## Mus musculus Asdurf (Asnsd1 upstream reading frame) [A0A494BB10]

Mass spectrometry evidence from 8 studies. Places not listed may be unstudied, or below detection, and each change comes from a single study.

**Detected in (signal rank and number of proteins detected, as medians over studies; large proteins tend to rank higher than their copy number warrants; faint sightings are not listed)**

  hematopoietic progenitor cells: no. 3400 of 6600 (1 study)
  embryonic stem cells: no. 3200 of 4800 (2 studies, 2900 to 3500)
  B16 cells: no. 3700 of 5600 (1 study)
  embryonic fibroblasts: no. 5200 of 9000 (1 study)
  gonadal white adipocytes: no. 5000 of 7600 (1 study)
  pancreas: no. 5300 of 7900 (1 study)

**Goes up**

  medium from Atg7 knockout adipocytes vs medium from wild type adipocytes, both on high-fat diet, in medium conditioned for 24 h by gonadal white adipose tissue adipocytes from high-fat-diet-fed mice: 1.7x (n=4)

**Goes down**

  4F mini-oocytes (day 21) vs in vivo fully grown oocytes, in oocyte-like cells (mini-oocytes) induced in culture from mouse embryonic stem cells vs fully grown oocytes collected from ovaries of mice: 1.7x (n=3)
  8F mini-oocytes (day 21) vs in vivo fully grown oocytes, in oocyte-like cells (mini-oocytes) induced in culture from mouse embryonic stem cells vs fully grown oocytes collected from ovaries of mice: 2.2x (n=3)